Title: Homo sapiens DYNLRB2 Dynein light chain roadblock-type 2 [Q8TF09]

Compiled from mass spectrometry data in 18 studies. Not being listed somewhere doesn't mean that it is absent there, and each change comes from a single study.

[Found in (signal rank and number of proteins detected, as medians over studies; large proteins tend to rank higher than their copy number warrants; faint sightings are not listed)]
• aortic smooth muscle cells	no. 290 of 5300 (1 study)
• NT2-D1 cells	no. 300 of 4800 (1 study)
• bronchoalveolar lavage fluid	no. 500 of 4600 (1 study)
• sperm	no. 650 of 3300 (6 studies, 140 to 1200)
• 786-O cells	no. 730 of 1600 (1 study)
• Caki-1 cells	no. 990 of 2200 (1 study)
• iPSC-derived macrophages	no. 2300 of 9100 (1 study)
• nasal epithelium ALI culture	no. 1600 of 4300 (1 study)
• nasal epithelium ALI culture (Homo sapiens with Severe acute respiratory syndrome coronavirus 2)	no. 1600 of 4300 (1 study)
• Burkitt lymphoma tumor	no. 2500 of 4900 (1 study)
• testis	no. 3000 of 5700 (1 study)
• bone marrow mesenchymal stem cells	no. 2600 of 4000 (1 study)

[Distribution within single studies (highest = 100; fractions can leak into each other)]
• SNU-387 cells 100, HLE cells 70, PH5CH hepatocytes 50, Huh7 cells 42, down to HepG2 cells 20
• SNU-387 cells 100, PH5CH-LTm cells 85, PH5CM-LTb1 cells 84, HLE cells 71, down to HepG2 cells 20

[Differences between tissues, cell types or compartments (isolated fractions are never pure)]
• FOXJ1-positive vs FOXJ1-negative epithelium — laser-microdissected epithelial cells from human fallopian tube lesions and high-grade serous carcinoma — 3× higher (n=25)
• HepG2 cells vs PH5CH hepatocytes — Homo sapiens — 2.5× lower (n=3)